Galnt14 Polypeptide N-acetylgalactosaminyltransferase 14 in Mus musculus

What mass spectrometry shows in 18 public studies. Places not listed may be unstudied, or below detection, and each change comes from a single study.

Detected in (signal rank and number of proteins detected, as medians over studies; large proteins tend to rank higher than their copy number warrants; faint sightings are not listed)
- MIN6 cells  no. 2500 of 8300 (1 study)
- kidney tubules  no. 3000 of 6100 (2 studies, 2500 to 3400)
- pancreatic islets  no. 3500 of 8500 (2 studies, 1500 to 5600)
- retina  no. 3300 of 7300 (1 study)
- kidney  no. 3300 of 6700 (7 studies, 2800 to 4500)
- dorsal root ganglion  no. 4500 of 8800 (2 studies, 4400 to 4700)
- liver  no. 6000 of 11000 (1 study)
- brain  no. 7300 of 11000 (1 study)

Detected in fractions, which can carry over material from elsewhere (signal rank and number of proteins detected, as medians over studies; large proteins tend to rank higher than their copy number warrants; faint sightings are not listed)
- cerebral cortex, synaptosomes  no. 2300 of 8100 (1 study)
- hippocampus, synaptosomes  no. 2400 of 8100 (1 study)

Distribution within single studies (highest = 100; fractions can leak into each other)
- kidney 100, liver 51, brain 29

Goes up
- FOXO inhibitor vs none, both under mTOR inhibitor for 2 days, in single pre-implantation mouse embryos: 1.9-fold (n=5)
- FOXO inhibitor vs none, both with L-carnitine under mTOR inhibitor for 5 days, in single pre-implantation mouse embryos: 2.2-fold (n=5)
- 4 weeks vs 1 week of age, in kidney of C57BL/6J mice: 1.8-fold (n=10)

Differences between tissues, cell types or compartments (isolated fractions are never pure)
- kidney vs brain, in Mus musculus: 3.3-fold higher (n=2)